Phe-C6:0

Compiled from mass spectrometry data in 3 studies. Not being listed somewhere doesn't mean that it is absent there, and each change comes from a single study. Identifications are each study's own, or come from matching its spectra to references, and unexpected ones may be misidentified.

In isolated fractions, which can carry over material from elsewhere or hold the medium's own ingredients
  cultured cells, culture medium (Cutibacterium acnes with Staphylococcus aureus) — 2 studies
  cultured cells, culture medium (Cutibacterium acnes) — 2 studies
  cultured cells, culture medium (Bacteroides eggerthii) — 1 study
  cultured cells, culture medium (Bacteroides sp.) — 1 study
  cultured cells, culture medium (Clostridium cadaveris) — 1 study
  cultured cells, culture medium (Gardnerella vaginalis) — 1 study
  cultured cells, culture medium (Megasphaera sp.) — 1 study
  cultured cells, culture medium (Parabacteroides johnsonii) — 1 study
  cultured cells, culture medium (Staphylococcus aureus) — 1 study